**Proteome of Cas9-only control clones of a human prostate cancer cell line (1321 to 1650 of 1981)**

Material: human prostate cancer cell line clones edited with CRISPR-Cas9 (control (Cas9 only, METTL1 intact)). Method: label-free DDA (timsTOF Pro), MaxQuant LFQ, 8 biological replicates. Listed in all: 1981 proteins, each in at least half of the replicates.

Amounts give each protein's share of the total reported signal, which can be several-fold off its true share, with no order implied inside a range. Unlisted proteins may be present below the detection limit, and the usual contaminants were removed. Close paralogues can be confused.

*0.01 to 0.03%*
* ABCF2
* ACO2
* ADI1
* ADK
* AKR1A1
* ANP32B
* ANXA10
* ARFGAP1
* ARFGAP2
* ARHGDIA
* ASPH
* ATF7
* ATP5PB
* BAZ1A
* BAZ1B
* BLVRA
* BOD1L1
* BUB1
* BUB1B
* CACYBP
* CAD
* CAST
* CBR1
* CCDC50
* CD109
* CDCA2
* CDCA3
* CHMP1B
* CHURC1
* CKAP2
* CKB
* CKMT1A
* CLSTN1
* CLTB
* COPB1
* CRKL
* CSTF2
* DAG1
* DDX24
* DDX46
* DHX38
* DIAPH1
* DNAJB11
* DNAJC2
* DYNC1I2
* ECM1
* EHD1
* EIF3E
* EMC1
* EMC7
* ENY2
* ETFA
* EXOC1
* EXOSC4
* EXOSC9
* F8A1
* FADS2
* FAM114A1
* FBXO28
* FHL1
* FLII
* FLOT1
* GLUD1/GLUD2
* GLUL
* GOLGA2
* GOT1
* GPAA1
* GPKOW
* GPT2
* HIBADH
* HNRNPUL1
* HTATSF1
* IGF2BP2
* INTS1
* IPO4
* IRF2BP2
* KIF4A
* KIF5B
* LACTB2
* LAMP2
* LARP1
* LAS1L
* LEMD3
* LGALS7
* LIMA1
* LRIF1
* LSM2
* MAGED2
* MAP1LC3B2/MAP1LC3B/MAP1LC3A
* MGME1
* MIDEAS
* MRPL13
* MRPL23
* MRPS26
* MRPS9
* MSH2
* MT1X/MT2A/MT1G/…
* MTAP
* MYC
* NCAPH
* NCDN
* NDUFA13
* NDUFS6
* NFS1
* NOL7
* NOP16
* NUCKS1
* NUP155
* OAT
* OSER1
* OXCT1
* PAIP1
* PARD3
* PCCB
* PCNA
* PELO
* PES1
* PGRMC2
* PLIN4
* PLOD1
* PLRG1
* PML
* PMPCB
* POLDIP3
* POLR2A
* POMP
* PPIL4
* PQBP1
* PRKAB1
* PSMB6
* PTCD3
* PWP1
* PYCR3
* QRICH1
* QTRT1
* RAB21
* RAB8A/RAB13/RAB8B
* RBM22
* RBM23
* RBM27
* RCC2
* RCN3
* RDX
* RND3
* RPA2
* RPL10/RPL10L
* RPL21
* RPS6KA3/RPS6KA1/RPS6KA6
* RRP9
* RRS1
* RSL1D1
* SAP30BP
* SARS1
* SEC16A
* SEL1L
* SELENBP1
* SIN3A
* SMAP1
* SMARCC1
* SMC3
* SMG9
* SMU1
* SNX27
* SOD3
* SPAG7
* SPR
* SRRM1
* STAM
* STX6
* TAF15
* TIA1
* TIMM44
* TMEM59
* TMX3
* TOB1
* TPT1
* TROAP
* TRUB1
* TRUB2
* TSEN34
* TUBB3
* TUBG1/TUBG2
* UMPS
* UQCRFS1/UQCRFS1P1
* URM1
* USP10
* UTP4
* VPS35
* WARS1
* WDR4
* YARS1
* YY1/YY2
* ZC3HAV1
* ZG16B
* ZMYM1
* ZMYND8
* ZNF185
* ZNF281
* ZNF519/ZNF732/ZNF595/…

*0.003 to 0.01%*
* AAMP
* ABCF1
* ABHD10
* ACADM
* ACAT1
* ACOX1
* ADNP
* ADSL
* AFG2A
* AGPS
* AK1
* ANXA4
* ARFIP1
* ASH1L
* ASXL1
* ATG3
* BICD2
* CALCOCO1
* CARS1
* CCDC137
* CCN3
* CDCA5
* CDCP1
* CDK11A/CDK11B
* CLGN
* CNOT3
* COA7
* COL13A1
* COL6A2
* COPZ1
* CPSF2
* CTSC
* DDX39B
* DHPS
* DHX29
* DHX36
* DNM2
* DR1
* DTL
* DYNC1LI2
* EML5
* EPS8
* FAF2
* FHL2
* FYTTD1
* GCLM
* GOLGA1
* GOLGA5
* GOSR1
* HDGFL2/HDGFL3
* ITGA2
* ITGA3
* KEAP1
* KIF11
* KRI1
* M6PR
* MAEA
* MAX
* MCCC2
* MIX23
* MRPL11
* MRPL41
* MVB12A
* NCOA4
* NDUFA12
* NSMCE2
* NUB1
* NUDCD2
* OPA1
* PHC2
* PKIB
* POLR3D
* POLR3F
* POLR3G
* PPP2R2A
* PPTC7
* PRDX3
* PRKAA1
* PRPSAP1
* PRRC2B
* PSMA5
* PSMD13
* PTBP3
* PTPA
* PYGL
* RAC1/RAC3/RAC2
* RAD18
* RANBP2
* RBBP7
* RBM15
* RBM28
* RBM34
* RBM42
* RIN2
* RING1/RNF2
* RPS26/RPS26P11
* RPS9
* RRP8
* SAP130
* SCAF1
* SCGB2A1
* SEC23B
* SERPINH1
* SGO2
* SIRT1
* SLC25A13
* SNAP29
* SORD
* SRP68
* SRPRA
* SRRT
* STOML2
* STX12
* STXBP4
* SUGP1
* TMEM237
* TOLLIP
* TRIM56
* UBE2L3/UBE2L5
* UBE2R2
* UBQLN4
* UFM1
* UTP15
* VPS37B
* WDR12
* WDR3
* WRAP53
* ZKSCAN1
* ZMIZ1
* ZNF616
* ZPR1